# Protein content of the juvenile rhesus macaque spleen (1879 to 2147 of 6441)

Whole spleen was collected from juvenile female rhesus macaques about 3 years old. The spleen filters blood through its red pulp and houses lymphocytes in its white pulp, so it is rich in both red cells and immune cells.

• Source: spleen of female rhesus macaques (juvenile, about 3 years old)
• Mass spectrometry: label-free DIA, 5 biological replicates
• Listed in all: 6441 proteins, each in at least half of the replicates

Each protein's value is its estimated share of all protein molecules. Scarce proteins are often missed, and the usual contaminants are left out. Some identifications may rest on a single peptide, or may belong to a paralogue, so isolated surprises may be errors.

| gene or accession | protein id | description | abundance (ppm) | found in |
| --- | --- | --- | --- | --- |
| EGK_02619 | G7N2U9 | Heat shock protein family A (Hsp70) member 12B | 24 | 5/5 |
| ARPC1A | H9FNS7 | Actin-related protein 2/3 complex subunit | 24 | 5/5 |
| EGK_09974 | G7NMJ6 | NADH dehydrogenase [ubiquinone] 1 alpha subcomplex subunit 11 | 24 | 5/5 |
| A0A1D5RC87 | A0A1D5RC87 | TXLNGX | 24 | 5/5 |
| GGH | F7E4X1 | folate gamma-glutamyl hydrolase | 24 | 5/5 |
| REXO2 | F6UYS2 | Oligoribonuclease, mitochondrial | 24 | 5/5 |
| EGK_10000 | G7NML9 | Thyroid receptor-interacting protein 10 | 24 | 5/5 |
| ALPL | A0A1D5R5B1 | Alkaline phosphatase | 24 | 5/5 |
| A0A1D5QMF5 | A0A1D5QMF5 |  | 24 | 4/5 |
| EGK_18952 | G7MZC6 | V-type proton ATPase subunit H | 24 | 5/5 |
| ATP6V1E1 | A0A1D5Q5L0 | ATPase H+ transporting V1 subunit E1 | 24 | 5/5 |
| EPS15L1 | A0A1D5QFR2 | Epidermal growth factor receptor substrate 15-like 1 | 24 | 5/5 |
| ATP1B3 | F6WUB1 | Sodium/potassium-transporting ATPase subunit beta | 24 | 5/5 |
| F6X927 | F6X927 |  | 24 | 5/5 |
| MAN2B2 | F7GM36 | Alpha-mannosidase | 24 | 5/5 |
| A0A1D5QJU5 | A0A1D5QJU5 |  | 24 | 5/5 |
| MAMU-DOA | F6S7S7 | Major histocompatibility complex, class II, DO alpha | 24 | 5/5 |
| F7GTZ5 | F7GTZ5 |  | 24 | 5/5 |
| POSTN | H9YZ60 | Periostin | 24 | 5/5 |
| A0A1D5RBF0 | A0A1D5RBF0 |  | 24 | 5/5 |
| MRPL10 | F7DIB5 | Large ribosomal subunit protein uL10m | 24 | 5/5 |
| MGST3 | F7B1G5 | Glutathione S-transferase 3, mitochondrial | 24 | 5/5 |
| VPS29 | A0A1D5QIR8 | Vacuolar protein sorting-associated protein 29 | 24 | 5/5 |
| A0A1D5QCP1 | A0A1D5QCP1 |  | 24 | 5/5 |
| KPNA6 | H9EN17 | Importin subunit alpha | 24 | 5/5 |
| OPA3 | I2CXP2 | Optic atrophy 3 protein isoform b | 24 | 5/5 |
| GRPEL1 | F6PNE3 | GrpE protein homolog | 24 | 5/5 |
| OPA1 | A0A1D5QJA5 | Dynamin-like GTPase OPA1, mitochondrial | 24 | 5/5 |
| IMPDH1 | A0A1D5Q0S0 | Inosine-5'-monophosphate dehydrogenase | 24 | 5/5 |
| F7FQN1 | F7FQN1 |  | 24 | 5/5 |
| A0A1D5QCM6 | A0A1D5QCM6 |  | 24 | 5/5 |
| GZMK | F6TIY3 | Granzyme K | 24 | 5/5 |
| A0A1D5QD87 | A0A1D5QD87 |  | 24 | 5/5 |
| COPS3 | G7NJ13 | COP9 signalosome complex subunit 3 | 24 | 5/5 |
| STT3B | F6UAJ8 | Dolichyl-diphosphooligosaccharide--protein glycosyltransferase subunit STT3B | 24 | 5/5 |
| SNRPE | F7GRR5 | Small nuclear ribonucleoprotein E | 24 | 5/5 |
| ADAR | A0A1D5QE96 | Double-stranded RNA-specific adenosine deaminase | 24 | 5/5 |
| A0A1D5Q0M6 | A0A1D5Q0M6 |  | 24 | 5/5 |
| SAA4 | F6V9Q5 | Serum amyloid A protein | 24 | 5/5 |
| PSMD12 | F6UPJ2 | 26S proteasome non-ATPase regulatory subunit 12 | 23 | 5/5 |
| RAB21 | A0A1D5QIE2 | Ras-related protein Rab-21 | 23 | 5/5 |
| F7F0H8 | F7F0H8 |  | 23 | 5/5 |
| ATP5PF | A0A1D5QZG5 | ATP synthase peripheral stalk subunit F6, mitochondrial | 23 | 5/5 |
| DPY30 | F7GJI8 | Protein dpy-30 homolog | 23 | 5/5 |
| RBM25 | F7C691 | RNA-binding protein 25 | 23 | 5/5 |
| ABI3 | F6PKZ0 | ABI gene family member 3 | 23 | 5/5 |
| A0A1D5QTZ1 | A0A1D5QTZ1 |  | 23 | 5/5 |
| SRPRB | F7DHR2 | Signal recognition particle receptor subunit beta | 23 | 5/5 |
| EGK_12965 | G7NQP0 | AP-1 complex subunit gamma | 23 | 5/5 |
| CSDA | I0FVW0 | DNA-binding protein A isoform b | 23 | 5/5 |
| A0A1D5RGK5 | A0A1D5RGK5 |  | 23 | 5/5 |
| LSM2 | G7MRK5 | U6 snRNA-associated Sm-like protein LSm2 | 23 | 5/5 |
| GSTT1 | A0A023JCR6 | glutathione transferase | 23 | 5/5 |
| HSD17B11 | F6R2R6 | Estradiol 17-beta-dehydrogenase 11 | 23 | 5/5 |
| A0A1D5Q043 | A0A1D5Q043 |  | 23 | 5/5 |
| A0A1D5QY25 | A0A1D5QY25 |  | 23 | 5/5 |
| SNX9 | A0A1D5QX94 | Sorting nexin | 23 | 5/5 |
| EGK_10731 | G7NMA7 | Basal cell adhesion molecule | 23 | 5/5 |
| SEC16A | F7DM84 | Protein transport protein sec16 | 23 | 5/5 |
| VPS4B | A0A1D5RI68 | vesicle-fusing ATPase | 23 | 5/5 |
| F7H802 | F7H802 |  | 23 | 5/5 |
| ACTL6A | A0A1D5QJ60 | Actin-like protein 6A | 23 | 5/5 |
| EGK_01256 | G7MDK1 | 26S proteasome non-ATPase regulatory subunit 4 | 23 | 5/5 |
| EGK_08854 | G7NJ70 | C-type mannose receptor 2 | 23 | 5/5 |
| GMFB | H9FT52 | Glia maturation factor | 23 | 5/5 |
| F6XVV5 | F6XVV5 |  | 23 | 5/5 |
| G7N6T5 | G7N6T5 |  | 23 | 5/5 |
| LZIC | G7MGT6 | Protein LZIC | 23 | 5/5 |
| F6VWI4 | F6VWI4 |  | 23 | 5/5 |
| SCLY | F6X1J2 | Selenocysteine lyase | 23 | 5/5 |
| ATP8B3 | A0A1D5QUF3 | Phospholipid-transporting ATPase | 23 | 5/5 |
| A0A1D5Q6M9 | A0A1D5Q6M9 |  | 23 | 5/5 |
| UPK3A | F6TBY3 | Uroplakin 3A | 23 | 5/5 |
| TBC1D10B | F7EIC6 | Septin | 23 | 5/5 |
| PRKCA | H9EMT3 | Protein kinase C | 23 | 5/5 |
| FLOT1 | G7MRG3 | Flotillin | 23 | 5/5 |
| EGK_10915 | G7NLQ8 | Ig-like domain-containing protein | 23 | 5/5 |
| F7GXY5 | F7GXY5 |  | 23 | 5/5 |
| M6PR | F7DKQ6 | Cation-dependent mannose-6-phosphate receptor | 23 | 5/5 |
| EGK_19937 | G7N2N4 | Phosphoinositide 3-kinase adapter protein 1 | 23 | 5/5 |
| CELF2 | A0A1D5Q5K8 | CUGBP Elav-like family member 2 | 23 | 5/5 |
| MYO18A | F6RJB0 | Unconventional myosin-XVIIIa | 23 | 5/5 |
| SCAF1 | F6RK87 | SR-related CTD associated factor 1 | 23 | 5/5 |
| RNASEH2A | F6U5A6 | Ribonuclease | 23 | 5/5 |
| LCP2 | F7C1G6 | Lymphocyte cytosolic protein 2 | 23 | 5/5 |
| SLC43A3 | F7CG87 | Solute carrier family 43 member 3 | 23 | 5/5 |
| A0A1D5RHF9 | A0A1D5RHF9 | Interferon-induced transmembrane protein 1 | 23 | 5/5 |
| MRPL9 | F7EDQ0 | Large ribosomal subunit protein bL9m | 23 | 5/5 |
| F7HQM6 | F7HQM6 |  | 23 | 5/5 |
| DNAJC9 | F6WGL3 | DnaJ homolog subfamily C member 9 | 23 | 5/5 |
| LYST | F7ETS3 | Lysosomal-trafficking regulator | 23 | 5/5 |
| A0A1D5QBC4 | A0A1D5QBC4 | RNA-binding protein 3 | 23 | 5/5 |
| F7HS59 | F7HS59 | Uncharacterized protein | 23 | 5/5 |
| PKN1 | A0A1D5QRX5 | Serine/threonine-protein kinase N1 | 23 | 5/5 |
| SAFB | A0A1D5QFS4 | Scaffold attachment factor B | 23 | 5/5 |
| CR2 | F7GSQ8 | Complement receptor type 2 | 23 | 4/5 |
| USP9X | F6RFN9 | ubiquitinyl hydrolase 1 | 23 | 5/5 |
| AP3B1 | H9G140 | AP-3 complex subunit beta | 23 | 5/5 |
| RABIF | F6TLX9 | Guanine nucleotide exchange factor MSS4 | 23 | 5/5 |
| EGK_10308 | G7NMS2 | procollagen galactosyltransferase | 23 | 5/5 |
| MTMR9 | G7N0I0 | Myotubularin-related protein 9 | 23 | 5/5 |
| PTBP3 | A0A1D5R381 | Polypyrimidine tract-binding protein 3 | 23 | 5/5 |
| ARF6 | F6RLV0 | ADP-ribosylation factor 6 | 23 | 5/5 |
| DPT | G7MF99 | Dermatopontin | 22 | 5/5 |
| EGK_00506 | G7MI89 | Tyrosine-protein kinase | 22 | 5/5 |
| CGGBP1 | F7BWR7 | CGG triplet repeat-binding protein 1 | 22 | 5/5 |
| MCTS1 | H9EQ13 | Malignant T-cell-amplified sequence | 22 | 5/5 |
| TOMM5 | F7F1V8 | Mitochondrial import receptor subunit TOM5 homolog isoform 1 | 22 | 5/5 |
| F6WRZ0 | F6WRZ0 |  | 22 | 5/5 |
| A0A1D5Q656 | A0A1D5Q656 |  | 22 | 5/5 |
| CDC34 | H9FMP3 | E2 ubiquitin-conjugating enzyme | 22 | 5/5 |
| F7CSP8 | F7CSP8 |  | 22 | 5/5 |
| GNB4 | F6ZIZ9 | G protein subunit beta 4 | 22 | 5/5 |
| PFDN1 | F7FK57 | Prefoldin subunit 1 | 22 | 5/5 |
| PSMD7 | F6TS39 | 26S proteasome non-ATPase regulatory subunit 7 | 22 | 5/5 |
| OAT | F7BGE6 | Ornithine aminotransferase | 22 | 5/5 |
| EGK_00754 | G7MGZ5 | Epidermal growth factor receptor substrate 15 | 22 | 5/5 |
| TNFAIP8L3 | F7D0A7 | TNF alpha induced protein 8 like 3 | 22 | 5/5 |
| LRRFIP1 | F6S3D2 | LRR binding FLII interacting protein 1 | 22 | 5/5 |
| FHOD1 | I0FR43 | FH1/FH2 domain-containing protein 1 | 22 | 5/5 |
| A0A1D5QTB6 | A0A1D5QTB6 |  | 22 | 5/5 |
| STAG2 | H9EMR3 | Cohesin subunit SA | 22 | 5/5 |
| A0A1D5Q5D5 | A0A1D5Q5D5 |  | 22 | 5/5 |
| H9H523 | H9H523 | Ig-like domain-containing protein | 22 | 5/5 |
| EIF3H | A0A1D5Q6H3 | Eukaryotic translation initiation factor 3 subunit H | 22 | 5/5 |
| RDM1 | F7FCQ6 | RAD52 motif-containing protein 1 | 22 | 5/5 |
| CALD1 | F7H4L9 | Caldesmon isoform 5 | 22 | 5/5 |
| PFDN2 | F6V169 | Prefoldin subunit 2 | 22 | 5/5 |
| ITGAM | A0A1D5QVS1 | Integrin subunit alpha M | 22 | 5/5 |
| F6T381 | F6T381 |  | 22 | 5/5 |
| AGFG1 | A0A1D5Q2I2 | Arf-GAP domain and FG repeat-containing protein 1 | 22 | 5/5 |
| PALM2AKAP2 | F7HG45 | PALM2 and AKAP2 fusion | 22 | 5/5 |
| F6VZ47 | F6VZ47 |  | 22 | 5/5 |
| GNL1 | G7MRF1 | Guanine nucleotide-binding protein-like 1 | 22 | 5/5 |
| CORO2B | A0A1D5QB73 | Coronin | 22 | 4/5 |
| A0A1D5RL27 | A0A1D5RL27 |  | 22 | 5/5 |
| MFGE8 | G7MYS0 | Lactadherin isoform a | 22 | 5/5 |
| LARS | H9ERZ9 | Leucine--tRNA ligase, cytoplasmic | 22 | 5/5 |
| F7EJW4 | F7EJW4 | NADH dehydrogenase [ubiquinone] iron-sulfur protein 5 | 22 | 5/5 |
| DNAJB1 | H9FTU6 | DnaJ heat shock protein family (Hsp40) member B1 | 22 | 5/5 |
| YTHDF2 | A0A1D5QP65 | YTH domain-containing family protein | 22 | 5/5 |
| ITGB3 | F7FG54 | Integrin beta | 22 | 5/5 |
| EGK_10119 | G7NL20 | KN motif and ankyrin repeat domain-containing protein 2 | 22 | 5/5 |
| A0A1D5RGR6 | A0A1D5RGR6 |  | 22 | 5/5 |
| MPDU1 | F6ZDI5 | Mannose-P-dolichol utilization defect 1 protein | 22 | 5/5 |
| PACSIN2 | G7N443 | ADP ribosylation factor GTPase activating protein 3 | 22 | 5/5 |
| AFDN | F7HG05 | Afadin | 22 | 5/5 |
| A0A1D5RED3 | A0A1D5RED3 |  | 22 | 5/5 |
| GPS1 | A0A1D5QKK3 | COP9 signalosome complex subunit 1 | 22 | 5/5 |
| A0A1D5Q845 | A0A1D5Q845 |  | 22 | 5/5 |
| SLC25A12 | F7F2U3 | Calcium-binding mitochondrial carrier protein Aralar1 | 22 | 5/5 |
| ATP2B1 | F7E3S4 | Calcium-transporting ATPase | 22 | 5/5 |
| SEPTIN10 | A0A1D5QPP0 | Septin 10 | 22 | 5/5 |
| EGK_15287 | G7MQ76 | Alpha-L-fucosidase | 22 | 5/5 |
| RPRD1B | F6ZTV4 | Regulation of nuclear pre-mRNA domain-containing protein | 22 | 5/5 |
| PPCS | F6ZGL8 | Phosphopantothenate--cysteine ligase | 22 | 5/5 |
| MAP2K6 | A0A1D5RHD1 | mitogen-activated protein kinase kinase | 22 | 5/5 |
| UBXN4 | F6V7D5 | UBX domain-containing protein 4 | 22 | 5/5 |
| ARL8B | F7F1D7 | ADP-ribosylation factor-like protein 8B | 22 | 5/5 |
| A0A1D5R0R4 | A0A1D5R0R4 |  | 22 | 5/5 |
| F7H0R2 | F7H0R2 |  | 21 | 5/5 |
| EGK_05707 | G7NAZ4 | Ig-like domain-containing protein | 21 | 5/5 |
| RPA2 | F7EYD7 | Replication protein A 32 kDa subunit | 21 | 5/5 |
| CD2BP2 | F7EIB6 | CD2 cytoplasmic tail binding protein 2 | 21 | 5/5 |
| F7CR07 | F7CR07 |  | 21 | 5/5 |
| C7orf27 | H9FRA9 | BRCA1-associated ATM activator 1 | 21 | 5/5 |
| AP4S1 | A0A1D5QTQ6 | AP complex subunit sigma | 21 | 5/5 |
| PRKAR2B | F6Q503 | Protein kinase cAMP-dependent type II regulatory subunit beta | 21 | 5/5 |
| SASH3 | A0A1D5R6I9 | SAM and SH3 domain containing 3 | 21 | 5/5 |
| CYB5B | A0A1D5QKE2 | Cytochrome b5 type B | 21 | 5/5 |
| PTPRA | F6TLA3 | Receptor-type tyrosine-protein phosphatase alpha | 21 | 5/5 |
| GRHPR | H9G201 | Glyoxylate reductase/hydroxypyruvate reductase | 21 | 5/5 |
| ND1 | A0A088CFX2 | NADH-ubiquinone oxidoreductase chain 1 | 21 | 5/5 |
| WDFY4 | F7E549 | WDFY family member 4 | 21 | 5/5 |
| N4BP2 | A0A1D5QI98 | NEDD4 binding protein 2 | 21 | 3/5 |
| PCID2 | H9EUI7 | PCI domain-containing protein 2 | 21 | 5/5 |
| SSH3 | F7AK49 | protein-serine/threonine phosphatase | 21 | 5/5 |
| A0A1D5R6A7 | A0A1D5R6A7 |  | 21 | 5/5 |
| HTRA2 | F6UNR7 | Serine protease HTRA2, mitochondrial | 21 | 5/5 |
| NDUFB5 | F6ZQ85 | NADH dehydrogenase [ubiquinone] 1 beta subcomplex subunit 5, mitochondrial | 21 | 5/5 |
| KNG1 | A0A1D5RJ77 | Kininogen 1 | 21 | 5/5 |
| CYTIP | H9F3T6 | Cytohesin-interacting protein | 21 | 5/5 |
| LRRFIP2 | A0A1D5R5D4 | Leucine-rich repeat flightless-interacting protein 2 | 21 | 5/5 |
| PRKAA1 | F7HR71 | 5'-AMP-activated protein kinase catalytic subunit alpha-1 | 21 | 5/5 |
| OSBPL11 | F7H2Z4 | Oxysterol-binding protein | 21 | 5/5 |
| PLGRKT | F7HNT6 | Plasminogen receptor with a C-terminal lysine | 21 | 5/5 |
| C4BPA | F6RNZ2 | C4b-binding protein alpha chain | 21 | 5/5 |
| F7D7T3 | F7D7T3 |  | 21 | 5/5 |
| CSNK2B | F7BB79 | Casein kinase II subunit beta | 21 | 5/5 |
| RHEB | F7H5C5 | GTP-binding protein Rheb | 21 | 5/5 |
| ACSL3 | G7N916 | long-chain-fatty-acid--CoA ligase | 21 | 5/5 |
| RALA | F7GPM1 | small monomeric GTPase | 21 | 5/5 |
| DNAJC13 | A0A1D5Q805 | DnaJ heat shock protein family (Hsp40) member C13 | 21 | 5/5 |
| CLINT1 | F7B3Z0 | Clathrin interactor 1 | 21 | 5/5 |
| SLC2A3 | F7GQZ6 | Solute carrier family 2, facilitated glucose transporter member 3 | 21 | 5/5 |
| TOMM70 | F7GGN2 | Mitochondrial import receptor subunit TOM70 | 21 | 5/5 |
| FEN1 | F7H3Z6 | Flap endonuclease 1 | 21 | 5/5 |
| CHD4 | H9Z4R3 | Chromodomain-helicase-DNA-binding protein 4 | 21 | 5/5 |
| Mamu-DQB1 | A0A0M7BIK5 | MHC class II protein | 21 | 3/5 |
| MYO1F | F7C433 | Myosin IF | 21 | 5/5 |
| EGK_08060 | G7NI38 | Mitochondrial 2-oxoglutarate/malate carrier protein | 21 | 5/5 |
| AGO1 | H9FSW2 | Protein argonaute-1 | 21 | 5/5 |
| F6USV2 | F6USV2 |  | 21 | 5/5 |
| COPS6 | F6YPF9 | COP9 signalosome complex subunit 6 | 21 | 5/5 |
| TRAF3IP3 | G7MEN8 | TRAF3 interacting protein 3 | 21 | 5/5 |
| NCSTN | F7EHT7 | Nicastrin | 21 | 5/5 |
| RER1 | F7ENZ6 | Protein RER1 | 21 | 5/5 |
| PPP6R1 | H9FRF5 | Protein phosphatase 6 regulatory subunit 1 | 21 | 5/5 |
| SEPHS1 | H9Z6J2 | Selenide, water dikinase 1 | 21 | 5/5 |
| RUFY1 | F6ZZA8 | RUN and FYVE domain-containing protein 1 | 21 | 5/5 |
| LAMTOR1 | F6V8N1 | Ragulator complex protein LAMTOR1 | 21 | 5/5 |
| F13A1 | F7D3L5 | Coagulation factor XIII A chain | 21 | 5/5 |
| TRIOBP | A0A1D5Q6M8 | TRIO and F-actin binding protein | 21 | 5/5 |
| RHOBTB2 | F6Q545 | Rho-related BTB domain-containing protein 2 | 20 | 5/5 |
| GCLM | F6RLS0 | Glutamate--cysteine ligase regulatory subunit | 20 | 5/5 |
| A0A1D5R216 | A0A1D5R216 |  | 20 | 5/5 |
| HPCAL1 | F6ZAW8 | Hippocalcin-like protein 1 | 20 | 5/5 |
| DCAF7 | G7NJ76 | DDB1- and CUL4-associated factor 7 | 20 | 5/5 |
| KIFBP | F6SQP8 | Nucleolar RNA helicase 2 | 20 | 5/5 |
| CSTF2 | A0A1D5QUW9 | Cleavage stimulation factor subunit 2 | 20 | 5/5 |
| RCN2 | A0A1D5QPK9 | Reticulocalbin-3 | 20 | 5/5 |
| CSDE1 | F6VGQ4 | Cold shock domain-containing protein E1 | 20 | 5/5 |
| ROCK2 | F6VT97 | Rho-associated protein kinase | 20 | 5/5 |
| A0A1D5Q4Y0 | A0A1D5Q4Y0 |  | 20 | 5/5 |
| WBP11 | F6S9X4 | WW domain-binding protein 11 | 20 | 5/5 |
| A0A1D5RG16 | A0A1D5RG16 |  | 20 | 5/5 |
| APCS | F7H1V9 | Pentraxin family member | 20 | 5/5 |
| ABI2 | A0A1D5QAQ1 | Abl interactor 2 | 20 | 5/5 |
| OAS1 | A0A0K0N4H4 | 2'-5' oligoadenylate synthase | 20 | 5/5 |
| LOC706634 | F7A219 | glutathione transferase | 20 | 5/5 |
| GNG10 | F7FB09 | G protein subunit gamma 10 | 20 | 5/5 |
| SLC12A7 | F6R182 | Solute carrier family 12 member 7 | 20 | 5/5 |
| LGALS17C | C4XVA1 | Galectin | 20 | 5/5 |
| DAB2 | F7H970 | DAB adaptor protein 2 | 20 | 5/5 |
| F7GST9 | F7GST9 |  | 20 | 5/5 |
| RAB4A | F7F8R4 | Ras-related protein Rab-4 | 20 | 5/5 |
| SRP68 | F7D5D4 | Signal recognition particle subunit SRP68 | 20 | 5/5 |
| LOC702125 | F7G6G0 | AAA+ ATPase domain-containing protein | 20 | 5/5 |
| A0A1D5Q2I8 | A0A1D5Q2I8 |  | 20 | 5/5 |
| NDUFB3 | F6VFX1 | NADH dehydrogenase [ubiquinone] 1 beta subcomplex subunit 3 | 20 | 5/5 |
| CD79A | G7NLK4 | B-cell antigen receptor complex-associated protein alpha chain | 20 | 5/5 |
| COPS2 | H9G1W2 | COP9 signalosome complex subunit 2 | 20 | 5/5 |
| NCK2 | F7D094 | Cytoplasmic protein | 20 | 5/5 |
| CIC | A0A1D5R6C9 | Protein capicua homolog | 20 | 5/5 |
| RAB32 | F7H6R5 | Ras-related protein Rab | 20 | 5/5 |
| MIEN1 | F7D6V1 | Migration and invasion enhancer 1 | 20 | 5/5 |
| PCBD1 | A0A1D5RCE3 | Pterin-4-alpha-carbinolamine dehydratase | 20 | 5/5 |
| SOD3 | H9FYU6 | Superoxide dismutase [Cu-Zn] | 20 | 5/5 |
| DYNC1LI2 | A0A1D5RCQ6 | Dynein light intermediate chain | 20 | 5/5 |
| RAE1 | F6X9Q4 | Rae1 protein homolog | 20 | 5/5 |
| MBL1 | F7H263 | Mannose-binding protein C | 20 | 5/5 |
| F7ADC4 | F7ADC4 |  | 20 | 5/5 |
| PSMF1 | G7N2Q4 | Proteasome inhibitor PI31 subunit | 20 | 5/5 |
| GART | H9EVS1 | Trifunctional purine biosynthetic protein adenosine-3 | 20 | 5/5 |
| A0A1D5QYW6 | A0A1D5QYW6 |  | 20 | 5/5 |
| PCTP | A0A1D5RDT3 | Phosphatidylcholine transfer protein | 20 | 4/5 |
| Mamu-DPA1 | A3F8Y1 | MHC class II antigen | 20 | 5/5 |
| GTF2A1 | F7H5J8 | Ral transcription factor IIA subunit 1 | 20 | 5/5 |
| WASH1 | G7NAZ7 | WAS protein family homolog 1 | 20 | 5/5 |
| LOC717946 | F6RQ47 | U8 snoRNA-decapping enzyme | 20 | 5/5 |
| A0A1D5QC65 | A0A1D5QC65 |  | 20 | 5/5 |
| LOC706710 | G7NGN4 | Large ribosomal subunit protein mL62 | 20 | 5/5 |
| COL2A1 | F7B3R3 | Collagen type II alpha 1 chain | 20 | 5/5 |
| A0A1D5R1G4 | A0A1D5R1G4 |  | 20 | 5/5 |
| GFUS | F7FLX2 | GDP-L-fucose synthase | 20 | 5/5 |
| HMGB3 | F6TE46 | High mobility group protein B3 | 20 | 5/5 |
| SEC62 | F6TBV4 | Translocation protein SEC62 | 20 | 5/5 |
| RNF213 | A0A1D5Q1N5 | E3 ubiquitin-protein ligase RNF213 | 20 | 5/5 |
| F7B0G2 | F7B0G2 |  | 20 | 5/5 |